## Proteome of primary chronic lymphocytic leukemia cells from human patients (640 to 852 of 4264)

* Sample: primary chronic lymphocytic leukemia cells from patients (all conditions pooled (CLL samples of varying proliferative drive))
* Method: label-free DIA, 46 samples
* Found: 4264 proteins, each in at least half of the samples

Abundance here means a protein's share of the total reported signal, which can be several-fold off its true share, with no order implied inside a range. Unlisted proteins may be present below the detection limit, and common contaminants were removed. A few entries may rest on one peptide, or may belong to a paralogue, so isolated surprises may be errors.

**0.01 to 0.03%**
{"Gene": "ABHD10", "Accession": "Q9NUJ1", "Protein": "Palmitoyl-protein thioesterase ABHD10, mitochondrial"}
{"Gene": "ABHD14B", "Accession": "Q96IU4", "Protein": "Putative protein-lysine deacylase ABHD14B"}
{"Gene": "ACAT1", "Accession": "P24752", "Protein": "Acetyl-CoA acetyltransferase, mitochondrial"}
{"Gene": "ACIN1", "Accession": "Q9UKV3", "Protein": "Apoptotic chromatin condensation inducer in the nucleus"}
{"Gene": "ACTR1B", "Accession": "P42025", "Protein": "Beta-centractin"}
{"Gene": "AK3", "Accession": "Q9UIJ7", "Protein": "GTP:AMP phosphotransferase AK3, mitochondrial"}
{"Gene": "AKR1A1", "Accession": "P14550", "Protein": "Aldo-keto reductase family 1 member A1"}
{"Gene": "AKR7A2", "Accession": "O43488", "Protein": "Aflatoxin B1 aldehyde reductase member 2"}
{"Gene": "ALDH6A1", "Accession": "Q02252", "Protein": "Methylmalonate-semialdehyde/malonate-semialdehyde dehydrogenase [acylating], mitochondrial"}
{"Gene": "ANXA1", "Accession": "P04083", "Protein": "Annexin A1"}
{"Gene": "AP2B1", "Accession": "P63010", "Protein": "AP-2 complex subunit beta"}
{"Gene": "APEH", "Accession": "P13798", "Protein": "Acylamino-acid-releasing enzyme"}
{"Gene": "APMAP", "Accession": "Q9HDC9", "Protein": "Adipocyte plasma membrane-associated protein"}
{"Gene": "ARF5", "Accession": "P84085", "Protein": "ADP-ribosylation factor 5"}
{"Gene": "ARHGAP45", "Accession": "Q92619", "Protein": "Rho GTPase-activating protein 45"}
{"Gene": "ARPC5L", "Accession": "Q9BPX5", "Protein": "Actin-related protein 2/3 complex subunit 5-like protein"}
{"Gene": "ATP1A1", "Accession": "P05023", "Protein": "Sodium/potassium-transporting ATPase subunit alpha-1"}
{"Gene": "BACC1", "Accession": "Q8IXM2", "Protein": "BPTF-associated chromatin complex component 1"}
{"Gene": "BAX", "Accession": "Q07812", "Protein": "Apoptosis regulator BAX"}
{"Gene": "BOLA2", "Accession": "Q9H3K6", "Protein": "BolA-like protein 2"}
{"Gene": "C1QBP", "Accession": "Q07021", "Protein": "Complement component 1 Q subcomponent-binding protein, mitochondrial"}
{"Gene": "CBX1", "Accession": "P83916", "Protein": "Chromobox protein homolog 1"}
{"Gene": "CCAR1", "Accession": "Q8IX12", "Protein": "Cell division cycle and apoptosis regulator protein 1"}
{"Gene": "CD37", "Accession": "P11049", "Protein": "Leukocyte antigen CD37"}
{"Gene": "CD44", "Accession": "P16070", "Protein": "CD44 antigen"}
{"Gene": "CD47", "Accession": "Q08722", "Protein": "Leukocyte surface antigen CD47"}
{"Gene": "CD74", "Accession": "P04233", "Protein": "HLA class II histocompatibility antigen gamma chain"}
{"Gene": "CHPF", "Accession": "Q8IZ52", "Protein": "Chondroitin sulfate synthase 2"}
{"Gene": "CIRBP", "Accession": "Q14011", "Protein": "Cold-inducible RNA-binding protein"}
{"Gene": "CLTA", "Accession": "P09496", "Protein": "Clathrin light chain A"}
{"Gene": "CORO7", "Accession": "P57737", "Protein": "Coronin-7"}
{"Gene": "COX5A", "Accession": "P20674", "Protein": "Cytochrome c oxidase subunit 5A, mitochondrial"}
{"Gene": "COX6C", "Accession": "P09669", "Protein": "Cytochrome c oxidase subunit 6C"}
{"Gene": "CPNE1", "Accession": "Q99829", "Protein": "Copine-1"}
{"Gene": "CREB1", "Accession": "P16220", "Protein": "Cyclic AMP-responsive element-binding protein 1"}
{"Gene": "CSE1L", "Accession": "P55060", "Protein": "Exportin-2"}
{"Gene": "CTBP1", "Accession": "Q13363", "Protein": "C-terminal-binding protein 1"}
{"Gene": "CUTC", "Accession": "Q9NTM9", "Protein": "Copper homeostasis protein cutC homolog"}
{"Gene": "CYC1", "Accession": "P08574", "Protein": "Cytochrome c1, heme protein, mitochondrial"}
{"Gene": "CYFIP2", "Accession": "Q96F07", "Protein": "Cytoplasmic FMR1-interacting protein 2"}
{"Gene": "DCPS", "Accession": "Q96C86", "Protein": "m7GpppX diphosphatase"}
{"Gene": "DCTN2", "Accession": "Q13561", "Protein": "Dynactin subunit 2"}
{"Gene": "DCXR", "Accession": "Q7Z4W1", "Protein": "L-xylulose reductase"}
{"Gene": "DDOST", "Accession": "P39656", "Protein": "Dolichyl-diphosphooligosaccharide--protein glycosyltransferase 48 kDa subunit"}
{"Gene": "DNAJA2", "Accession": "O60884", "Protein": "DnaJ homolog subfamily A member 2"}
{"Gene": "DNAJC8", "Accession": "O75937", "Protein": "DnaJ homolog subfamily C member 8"}
{"Gene": "DNM2", "Accession": "P50570", "Protein": "Dynamin-2"}
{"Gene": "DPP3", "Accession": "Q9NY33", "Protein": "Dipeptidyl peptidase 3"}
{"Gene": "DR1", "Accession": "Q01658", "Protein": "Protein Dr1"}
{"Gene": "DUT", "Accession": "P33316", "Protein": "Deoxyuridine 5'-triphosphate nucleotidohydrolase, mitochondrial"}
{"Gene": "DYNC1H1", "Accession": "Q14204", "Protein": "Cytoplasmic dynein 1 heavy chain 1"}
{"Gene": "DYNLL1", "Accession": "P63167", "Protein": "Dynein light chain 1, cytoplasmic"}
{"Gene": "EIF1AX", "Accession": "P47813", "Protein": "Eukaryotic translation initiation factor 1A, X-chromosomal"}
{"Gene": "EIF3B", "Accession": "P55884", "Protein": "Eukaryotic translation initiation factor 3 subunit B"}
{"Gene": "EIF3C", "Accession": "Q99613", "Protein": "Eukaryotic translation initiation factor 3 subunit C"}
{"Gene": "EIF3E", "Accession": "P60228", "Protein": "Eukaryotic translation initiation factor 3 subunit E"}
{"Gene": "EIF3F", "Accession": "O00303", "Protein": "Eukaryotic translation initiation factor 3 subunit F"}
{"Gene": "EIF3H", "Accession": "O15372", "Protein": "Eukaryotic translation initiation factor 3 subunit H"}
{"Gene": "EIF3L", "Accession": "Q9Y262", "Protein": "Eukaryotic translation initiation factor 3 subunit L"}
{"Gene": "EIF4H", "Accession": "Q15056", "Protein": "Eukaryotic translation initiation factor 4H"}
{"Gene": "ENSA", "Accession": "O43768", "Protein": "Alpha-endosulfine"}
{"Gene": "ESD", "Accession": "P10768", "Protein": "S-formylglutathione hydrolase"}
{"Gene": "FKBP3", "Accession": "Q00688", "Protein": "Peptidyl-prolyl cis-trans isomerase FKBP3"}
{"Gene": "FLOT1", "Accession": "O75955", "Protein": "Flotillin-1"}
{"Gene": "GFUS", "Accession": "Q13630", "Protein": "GDP-L-fucose synthase"}
{"Gene": "GLS", "Accession": "O94925", "Protein": "Glutaminase kidney isoform, mitochondrial"}
{"Gene": "GLYR1", "Accession": "Q49A26", "Protein": "Cytokine-like nuclear factor N-PAC"}
{"Gene": "GNB1", "Accession": "P62873", "Protein": "Guanine nucleotide-binding protein G(I)/G(S)/G(T) subunit beta-1"}
{"Gene": "GTF2I", "Accession": "P78347", "Protein": "General transcription factor II-I"}
{"Gene": "H1-2", "Accession": "P16403", "Protein": "Histone H1.2"}
{"Gene": "HINT2", "Accession": "Q9BX68", "Protein": "Adenosine 5'-monophosphoramidase HINT2"}
{"Gene": "HLA-DPA1", "Accession": "P20036", "Protein": "HLA class II histocompatibility antigen, DP alpha 1 chain"}
{"Gene": "HNRNPAB", "Accession": "Q99729", "Protein": "Heterogeneous nuclear ribonucleoprotein A/B"}
{"Gene": "HNRNPUL1", "Accession": "Q9BUJ2", "Protein": "Heterogeneous nuclear ribonucleoprotein U-like protein 1"}
{"Gene": "HSD17B12", "Accession": "Q53GQ0", "Protein": "Very-long-chain 3-oxoacyl-CoA reductase"}
{"Gene": "IARS2", "Accession": "Q9NSE4", "Protein": "Isoleucine--tRNA ligase, mitochondrial"}
{"Gene": "IDH1", "Accession": "O75874", "Protein": "Isocitrate dehydrogenase [NADP] cytoplasmic"}
{"Gene": "IGKC", "Accession": "P01834", "Protein": "Immunoglobulin kappa constant"}
{"Gene": "IKZF3", "Accession": "Q9UKT9", "Protein": "Zinc finger protein Aiolos"}
{"Gene": "IMPA1", "Accession": "P29218", "Protein": "Inositol monophosphatase 1"}
{"Gene": "IMPDH2", "Accession": "P12268", "Protein": "Inosine-5'-monophosphate dehydrogenase 2"}
{"Gene": "INPP5D", "Accession": "Q92835", "Protein": "Phosphatidylinositol 3,4,5-trisphosphate 5-phosphatase 1"}
{"Gene": "LAP3", "Accession": "P28838", "Protein": "Cytosol aminopeptidase"}
{"Gene": "LGALS9", "Accession": "O00182", "Protein": "Galectin-9"}
{"Gene": "LMAN2", "Accession": "Q12907", "Protein": "Vesicular integral-membrane protein VIP36"}
{"Gene": "LRPPRC", "Accession": "P42704", "Protein": "Leucine-rich PPR motif-containing protein, mitochondrial"}
{"Gene": "LSM4", "Accession": "Q9Y4Z0", "Protein": "U6 snRNA-associated Sm-like protein LSm4"}
{"Gene": "LSM7", "Accession": "Q9UK45", "Protein": "U6 snRNA-associated Sm-like protein LSm7"}
{"Gene": "LUC7L", "Accession": "Q9NQ29", "Protein": "Putative RNA-binding protein Luc7-like 1"}
{"Gene": "MAPK1", "Accession": "P28482", "Protein": "Mitogen-activated protein kinase 1"}
{"Gene": "MAPRE1", "Accession": "Q15691", "Protein": "Microtubule-associated protein RP/EB family member 1"}
{"Gene": "MBNL1", "Accession": "Q9NR56", "Protein": "Muscleblind-like protein 1"}
{"Gene": "ME2", "Accession": "P23368", "Protein": "NAD-dependent malic enzyme, mitochondrial"}
{"Gene": "MNDA", "Accession": "P41218", "Protein": "Myeloid cell nuclear differentiation antigen"}
{"Gene": "MOB1B/MOB1A", "Accession": "Q7L9L4", "Protein": "MOB kinase activator 1B"}
{"Gene": "MPO", "Accession": "P05164", "Protein": "Myeloperoxidase"}
{"Gene": "MT-ATP8", "Accession": "P03928", "Protein": "ATP synthase F(0) complex subunit 8"}
{"Gene": "MTA2", "Accession": "O94776", "Protein": "Metastasis-associated protein MTA2"}
{"Gene": "MTCH2", "Accession": "Q9Y6C9", "Protein": "Mitochondrial carrier homolog 2"}
{"Gene": "MTDH", "Accession": "Q86UE4", "Protein": "Protein LYRIC"}
{"Gene": "MTHFD1", "Accession": "P11586", "Protein": "C-1-tetrahydrofolate synthase, cytoplasmic"}
{"Gene": "MVP", "Accession": "Q14764", "Protein": "Major vault protein"}
{"Gene": "MYO1G", "Accession": "B0I1T2", "Protein": "Unconventional myosin-Ig"}
{"Gene": "NACA", "Accession": "E9PAV3", "Protein": "Nascent polypeptide-associated complex subunit alpha, muscle-specific form"}
{"Gene": "NACAD", "Accession": "O15069", "Protein": "NAC-alpha domain-containing protein 1"}
{"Gene": "NAP1L4", "Accession": "Q99733", "Protein": "Nucleosome assembly protein 1-like 4"}
{"Gene": "NCF1B", "Accession": "A6NI72", "Protein": "Putative neutrophil cytosol factor 1B"}
{"Gene": "NDUFB11", "Accession": "Q9NX14", "Protein": "NADH dehydrogenase [ubiquinone] 1 beta subcomplex subunit 11, mitochondrial"}
{"Gene": "NDUFS1", "Accession": "P28331", "Protein": "NADH-ubiquinone oxidoreductase 75 kDa subunit, mitochondrial"}
{"Gene": "NDUFV1", "Accession": "P49821", "Protein": "NADH dehydrogenase [ubiquinone] flavoprotein 1, mitochondrial"}
{"Gene": "NHP2", "Accession": "Q9NX24", "Protein": "H/ACA ribonucleoprotein complex subunit 2"}
{"Gene": "NIPSNAP1", "Accession": "Q9BPW8", "Protein": "Protein NipSnap homolog 1"}
{"Gene": "NIT2", "Accession": "Q9NQR4", "Protein": "Omega-amidase NIT2"}
{"Gene": "NME1", "Accession": "P15531", "Protein": "Nucleoside diphosphate kinase A"}
{"Gene": "NPEPPS", "Accession": "P55786", "Protein": "Puromycin-sensitive aminopeptidase"}
{"Gene": "NUDT5", "Accession": "Q9UKK9", "Protein": "ADP-sugar pyrophosphatase"}
{"Gene": "NUP210", "Accession": "Q8TEM1", "Protein": "Nuclear pore membrane glycoprotein 210"}
{"Gene": "P0C7X5", "Accession": "P0C7X5", "Protein": ""}
{"Gene": "PABPN1", "Accession": "Q86U42", "Protein": "Polyadenylate-binding protein 2"}
{"Gene": "PAFAH1B1", "Accession": "P43034", "Protein": "Platelet-activating factor acetylhydrolase IB subunit beta"}
{"Gene": "PAICS", "Accession": "P22234", "Protein": "Bifunctional phosphoribosylaminoimidazole carboxylase/phosphoribosylaminoimidazole succinocarboxamide synthetase"}
{"Gene": "PAK2", "Accession": "Q13177", "Protein": "Serine/threonine-protein kinase PAK 2"}
{"Gene": "PCK2", "Accession": "Q16822", "Protein": "Phosphoenolpyruvate carboxykinase [GTP], mitochondrial"}
{"Gene": "PCMT1", "Accession": "P22061", "Protein": "Protein-L-isoaspartate(D-aspartate) O-methyltransferase"}
{"Gene": "PCNP", "Accession": "Q8WW12", "Protein": "PEST proteolytic signal-containing nuclear protein"}
{"Gene": "PDCD6", "Accession": "O75340", "Protein": "Programmed cell death protein 6"}
{"Gene": "PDIA4", "Accession": "P13667", "Protein": "Protein disulfide-isomerase A4"}
{"Gene": "PGM1", "Accession": "P36871", "Protein": "Phosphoglucomutase-1"}
{"Gene": "PHF5A", "Accession": "Q7RTV0", "Protein": "PHD finger-like domain-containing protein 5A"}
{"Gene": "PLEKHA2", "Accession": "Q9HB19", "Protein": "Pleckstrin homology domain-containing family A member 2"}
{"Gene": "PML", "Accession": "P29590", "Protein": "Protein PML"}
{"Gene": "PNP", "Accession": "P00491", "Protein": "Purine nucleoside phosphorylase"}
{"Gene": "POTEJ", "Accession": "P0CG39", "Protein": "POTE ankyrin domain family member J"}
{"Gene": "PPA1", "Accession": "Q15181", "Protein": "Inorganic pyrophosphatase"}
{"Gene": "PRMT1", "Accession": "Q99873", "Protein": "Protein arginine N-methyltransferase 1"}
{"Gene": "PRPF8", "Accession": "Q6P2Q9", "Protein": "Pre-mRNA-processing-splicing factor 8"}
{"Gene": "PSMA2", "Accession": "P25787", "Protein": "Proteasome subunit alpha type-2"}
{"Gene": "PSMB8", "Accession": "P28062", "Protein": "Proteasome subunit beta type-8"}
{"Gene": "PSMC2", "Accession": "P35998", "Protein": "26S proteasome regulatory subunit 7"}
{"Gene": "PSMC3", "Accession": "P17980", "Protein": "26S proteasome regulatory subunit 6A"}
{"Gene": "PTPA", "Accession": "Q15257", "Protein": "Serine/threonine-protein phosphatase 2A activator"}
{"Gene": "RAB1B", "Accession": "Q9H0U4", "Protein": "Ras-related protein Rab-1B"}
{"Gene": "RAB2A", "Accession": "P61019", "Protein": "Ras-related protein Rab-2A"}
{"Gene": "RAD23A", "Accession": "P54725", "Protein": "UV excision repair protein RAD23 homolog A"}
{"Gene": "RBM4B", "Accession": "Q9BQ04", "Protein": "RNA-binding protein 4B"}
{"Gene": "RCC1", "Accession": "P18754", "Protein": "Regulator of chromosome condensation"}
{"Gene": "RCSD1", "Accession": "Q6JBY9", "Protein": "CapZ-interacting protein"}
{"Gene": "RNPEP", "Accession": "Q9H4A4", "Protein": "Aminopeptidase B"}
{"Gene": "RNPS1", "Accession": "Q15287", "Protein": "RNA-binding protein with serine-rich domain 1"}
{"Gene": "RPL19", "Accession": "P84098", "Protein": "Large ribosomal subunit protein eL19"}
{"Gene": "RPL24", "Accession": "P83731", "Protein": "Large ribosomal subunit protein eL24"}
{"Gene": "RPL36", "Accession": "Q9Y3U8", "Protein": "Large ribosomal subunit protein eL36"}
{"Gene": "RPL36AL", "Accession": "Q969Q0", "Protein": "Ribosomal protein eL42-like"}
{"Gene": "RPL38", "Accession": "P63173", "Protein": "Large ribosomal subunit protein eL38"}
{"Gene": "RPN2", "Accession": "P04844", "Protein": "Dolichyl-diphosphooligosaccharide--protein glycosyltransferase subunit 2"}
{"Gene": "RPS26", "Accession": "P62854", "Protein": "Small ribosomal subunit protein eS26"}
{"Gene": "RPS29", "Accession": "P62273", "Protein": "Small ribosomal subunit protein uS14"}
{"Gene": "RTRAF", "Accession": "Q9Y224", "Protein": "RNA transcription, translation and transport factor protein"}
{"Gene": "S100A10", "Accession": "P60903", "Protein": "Protein S100-A10"}
{"Gene": "SAE1", "Accession": "Q9UBE0", "Protein": "SUMO-activating enzyme subunit 1"}
{"Gene": "SAFB", "Accession": "Q15424", "Protein": "Scaffold attachment factor B1"}
{"Gene": "SAFB2", "Accession": "Q14151", "Protein": "Scaffold attachment factor B2"}
{"Gene": "SAR1A", "Accession": "Q9NR31", "Protein": "Small COPII coat GTPase SAR1A"}
{"Gene": "SARS1", "Accession": "P49591", "Protein": "Serine--tRNA ligase, cytoplasmic"}
{"Gene": "SEC11A", "Accession": "P67812", "Protein": "Signal peptidase complex catalytic subunit SEC11A"}
{"Gene": "SEC22B", "Accession": "O75396", "Protein": "Vesicle-trafficking protein SEC22b"}
{"Gene": "SEC61B", "Accession": "P60468", "Protein": "Protein transport protein Sec61 subunit beta"}
{"Gene": "SKP1", "Accession": "P63208", "Protein": "S-phase kinase-associated protein 1"}
{"Gene": "SLC25A12", "Accession": "O75746", "Protein": "Electrogenic aspartate/glutamate antiporter SLC25A12, mitochondrial"}
{"Gene": "SMARCC1", "Accession": "Q92922", "Protein": "SWI/SNF complex subunit SMARCC1"}
{"Gene": "SMARCC2", "Accession": "Q8TAQ2", "Protein": "SWI/SNF complex subunit SMARCC2"}
{"Gene": "SMC1A", "Accession": "Q14683", "Protein": "Structural maintenance of chromosomes protein 1A"}
{"Gene": "SMC3", "Accession": "Q9UQE7", "Protein": "Structural maintenance of chromosomes protein 3"}
{"Gene": "SNRNP200", "Accession": "O75643", "Protein": "U5 small nuclear ribonucleoprotein 200 kDa helicase"}
{"Gene": "SNRPC", "Accession": "P09234", "Protein": "U1 small nuclear ribonucleoprotein C"}
{"Gene": "SNX3", "Accession": "O60493", "Protein": "Sorting nexin-3"}
{"Gene": "SNX5", "Accession": "Q9Y5X3", "Protein": "Sorting nexin-5"}
{"Gene": "SPCS3", "Accession": "P61009", "Protein": "Signal peptidase complex subunit 3"}
{"Gene": "SRP14", "Accession": "P37108", "Protein": "Signal recognition particle 14 kDa protein"}
{"Gene": "SRRM2", "Accession": "Q9UQ35", "Protein": "Serine/arginine repetitive matrix protein 2"}
{"Gene": "SSRP1", "Accession": "Q08945", "Protein": "FACT complex subunit SSRP1"}
{"Gene": "SUCLA2", "Accession": "Q9P2R7", "Protein": "Succinate--CoA ligase [ADP-forming] subunit beta, mitochondrial"}
{"Gene": "SUMO1", "Accession": "P63165", "Protein": "Small ubiquitin-related modifier 1"}
{"Gene": "SUPT16H", "Accession": "Q9Y5B9", "Protein": "FACT complex subunit SPT16"}
{"Gene": "SURF4", "Accession": "O15260", "Protein": "Surfeit locus protein 4"}
{"Gene": "SYK", "Accession": "P43405", "Protein": "Tyrosine-protein kinase SYK"}
{"Gene": "SYNE1", "Accession": "Q8NF91", "Protein": "Nesprin-1"}
{"Gene": "SYPL1", "Accession": "Q16563", "Protein": "Synaptophysin-like protein 1"}
{"Gene": "TAP1", "Accession": "Q03518", "Protein": "Antigen peptide transporter 1"}
{"Gene": "TBCA", "Accession": "O75347", "Protein": "Tubulin-specific chaperone A"}
{"Gene": "TCOF1", "Accession": "Q13428", "Protein": "Treacle protein"}
{"Gene": "TECR", "Accession": "Q9NZ01", "Protein": "Very-long-chain enoyl-CoA reductase"}
{"Gene": "TIAL1", "Accession": "Q01085", "Protein": "Nucleolysin TIAR"}
{"Gene": "TNFAIP8L3", "Accession": "Q5GJ75", "Protein": "Tumor necrosis factor alpha-induced protein 8-like protein 3"}
{"Gene": "TOP2B", "Accession": "Q02880", "Protein": "DNA topoisomerase 2-beta"}
{"Gene": "TPD52", "Accession": "P55327", "Protein": "Tumor protein D52"}
{"Gene": "TPD52L2", "Accession": "O43399", "Protein": "Tumor protein D54"}
{"Gene": "TPP1", "Accession": "O14773", "Protein": "Tripeptidyl-peptidase 1"}
{"Gene": "TRAF3IP3", "Accession": "Q9Y228", "Protein": "TRAF3-interacting JNK-activating modulator"}
{"Gene": "TUBA1C", "Accession": "Q9BQE3", "Protein": "Tubulin alpha-1C chain"}
{"Gene": "UBE2M", "Accession": "P61081", "Protein": "NEDD8-conjugating enzyme Ubc12"}
{"Gene": "UBE2V2", "Accession": "Q15819", "Protein": "Ubiquitin-conjugating enzyme E2 variant 2"}
{"Gene": "UBLCP1", "Accession": "Q8WVY7", "Protein": "Ubiquitin-like domain-containing CTD phosphatase 1"}
{"Gene": "UBQLN1", "Accession": "Q9UMX0", "Protein": "Ubiquilin-1"}
{"Gene": "UFM1", "Accession": "P61960", "Protein": "Ubiquitin-fold modifier 1"}
{"Gene": "UQCRQ", "Accession": "O14949", "Protein": "Cytochrome b-c1 complex subunit 8"}
{"Gene": "USP7", "Accession": "Q93009", "Protein": "Ubiquitin carboxyl-terminal hydrolase 7"}
{"Gene": "VMA21", "Accession": "Q3ZAQ7", "Protein": "Vacuolar ATPase assembly integral membrane protein VMA21"}
{"Gene": "VPS35", "Accession": "Q96QK1", "Protein": "Vacuolar protein sorting-associated protein 35"}
{"Gene": "VPS4B", "Accession": "O75351", "Protein": "Vacuolar protein sorting-associated protein 4B"}
{"Gene": "WAS", "Accession": "P42768", "Protein": "Actin nucleation-promoting factor WAS"}
{"Gene": "WASF2", "Accession": "Q9Y6W5", "Protein": "Actin-binding protein WASF2"}
{"Gene": "Y-FGCZCont00256", "Accession": "Y-FGCZCont00256", "Protein": ""}